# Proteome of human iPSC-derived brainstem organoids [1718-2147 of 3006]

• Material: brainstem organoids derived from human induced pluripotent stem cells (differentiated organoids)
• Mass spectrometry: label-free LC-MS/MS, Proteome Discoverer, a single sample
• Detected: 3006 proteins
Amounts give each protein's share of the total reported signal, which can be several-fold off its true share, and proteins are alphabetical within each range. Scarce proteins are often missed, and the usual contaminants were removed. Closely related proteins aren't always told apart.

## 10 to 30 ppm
AAAS; AARS2; AARSD1; ABHD10; ABHD11; ABI1; ACADSB; ACBD7; ACOT9; ACY1; ADAM10; ADD2; ADGRL2; ADISSP; ADPGK; ADSL; AGO1; AGR3; AHCTF1; AHNAK; AIDA; AKAP8L; ALPL; ANKFY1.
AP3M1; APLP2; APPL2; ARF4; ARFGAP2; ARFIP1; ARPC5L; ARSB; ATAD3A; ATL2; ATP13A1; ATP1A3; ATP1B1; ATP5IF1; ATP6V1D; ATP6V1E1; B3GAT3; BCKDHA; BCKDHB; BPNT1; BPTF; BRIX1; BZW2; C12orf57.
C1QBP; CASK; CBFB; CCDC86; CCS; CD59; CDH6; CDK2; CDK5RAP3; CERS2; CHD7; CHID1; CHLSN; CHMP5; CIAO1; CKMT1A; CLIC6; CLIP2; CLPX; CLUH; CNPY4; CNTFR; COA3; COL6A2.
COL6A3; COMMD8; COX7C; CRB2; CSK; CSTF3; CTNNA2; CTSA; CTSL; CUL5; CYRIB; DAG1; DBT; DCAKD; DCTPP1; DDT; DDX39A; DDX56; DERA; DHRS4; DHX36; DNAJA3; DNAJC10; DNMT3A.
DOCK1; DPPA4; DSP; DUSP3; ECI2; ECPAS; EEA1; EFHD2; EHD4; EHMT1; EIF2AK2; EIF2B4; EIF3G; ELAC2; ELAVL2; ENO3; ENSA; EPB41L3; EPHB4; EPHX2; ERGIC1; ERLIN1; ESRP1; EXOSC1.
EXTL2; FAH; FAHD2A; FAM136A; FAM162A; FAM3C; FBLN1; FBN1; FKBP5; FLII; GALM; GALNS; GAR1; GCSH; GFM1; GIGYF2; GLA; GLDC; GLUL; GMFB; GNAO1; GNAQ; GOLGA2; GOLIM4.
GOLM1; GPC1; GPHN; GRB2; GSK3B; GTF2F1; GTPBP1; GULP1; H2BC18; H6PD; HDHD2; HDHD5; HEBP2; HGH1; HMBS; HMG20A; HNRNPA1L2; HPRT1; IDH3A; IFT74; IGSF1; IK; ILK; ISOC1.
ITGA4; ITGA6; ITPA; JUP; KBTBD11; KIF1B; KIF21A; KPNA3; LAMTOR2; LARP1; LIG1; LIMA1; LNPK; LPCAT1; LRBA; LSAMP; LUC7L3; MACROD1; MAP1A; MAP1LC3A; MAP1S; MAPK3; MAPRE2; MBD3.
MBOAT7; MCRIP1; MCTS1; MDC1; METAP2; MFAP1; MGST1; MIA3; MINPP1; MKI67; MPI; MRPL13; MRPL17; MRPL18; MRPL21; MRPL22; MRPL38; MRPL39; MRPL4; MRPL41; MRPL43; MRPL45; MRPL47; MRPL50.
MRPL51; MRPS23; MRPS25; MRPS26; MRPS28; MRPS31; MRPS34; MRPS35; MRPS7; MRTO4; MSI2; MTCH1; MTHFD1L; MTX1; MVD; MXRA5; MYCBP; NAGLU; NAPG; NAT14; NAXE; NCBP2; NCKAP1; NDUFA7.
NDUFB4; NDUFS5; NDUFS8; NELL2; NFS1; NHLRC2; NIFK; NOC2L; NOL6; NPM3; NRF1; NSA2; NT5DC2; NUDCD1; NUFIP2; NUP205; NUP50; NXN; OGT; OPA1; OXSR1; PAF1; PAK4; PALS2.
PANK4; PARD6B; PC; PCBD1; PCK2; PCYOX1L; PDCD10; PDLIM4; PDS5A; PDXDC1; PDXP; PEF1; PEG10; PHIP; PIGT; PLAA; PLCB3; PLCD1; PLXNB2; PMPCA; PMVK; POLD1; POLD2; POLDIP2.
POLR2H; PPAN; PPHLN1; PPID; PPIE; PPIG; PPIH; PPM1F; PPP1R8; PPP4R2; PRCC; PREB; PREP; PRKAR2B; PRR36; PRXL2A; PSMD5; PTBP3; PTPN1; PUS7; QTRT1; RAB3A; RAB3GAP2; RAB5A.
RAB6A; RBBP7; RBFOX2; RBM15; RBM28; REEP5; REM2; RFC3; RHOB; RNF2; RNF40; RNMT; RPF2; RPL7L1; RRP12; RRP9; RTL8C; RTN3; RUFY3; SAFB2; SALL2; SALL4; SBDS; SCAF4.
SCAF8; SCAMP1; SDSL; SEC16A; SEC23IP; SEH1L; SENP3; SEPTIN3; SGPL1; SGSH; SHPK; SLC12A2; SMAD9; SMARCD2; SMS; SMYD3; SNRPB2; SNRPG; SNX18; SNX27; SNX5; SORD; SPAG9; SPARC.
SPART; SPATS2L; SPCS3; SPIN1; SPTBN2; SRP54; SRPK2; SRR; SSBP3; SSR1; STRBP; STT3B; SUPT6H; TAGLN; TBCC; TBL3; TFG; THOP1; THUMPD1; THUMPD3; TIMM44; TIMM50; TIMM8A; TIMM9.
TJP2; TLE3; TLN2; TM9SF3; TMEM205; TMEM30A; TMEM33; TNKS1BP1; TOLLIP; TRIP6; TRIR; TSR1; TTYH1; TTYH3; TWF1; TWF2; TXLNA; TYMS; UBE2D1; UBFD1; UBXN4; UBXN7; UCHL3; UFC1.
USP11; USP39; UTP14A; UTP20; VPS26A; WDHD1; WDR36; WDR43; WDR46; WDR54; WDR82; XPO7; YTHDF2; ZC3H11A; ZC3H4; ZCCHC3; ZCCHC8; ZMYND8; ZNF22; ZNF512; ZNF532; ZNF787.